**Zymomonas mobilis ZMO1318, Thymidylate kinase**

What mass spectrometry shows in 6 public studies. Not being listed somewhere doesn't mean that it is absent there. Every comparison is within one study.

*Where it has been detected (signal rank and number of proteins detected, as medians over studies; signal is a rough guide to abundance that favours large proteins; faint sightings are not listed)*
- cultured cells | #860 of 1500 (6 studies, 760 to 910)

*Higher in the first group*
- cellobiose-adapted growth vs glucose growth — extracellular fraction (culture supernatant) of Zymomonas mobilis ZM4 expressing Caulobacter crescentus glycosyl hydrolase GH3 — 1.7x (n=3)
- sucrose-adapted growth vs glucose growth — extracellular fraction (culture supernatant) of Zymomonas mobilis ZM4 expressing Caulobacter crescentus glycosyl hydrolase GH3 — 1.5x (n=3)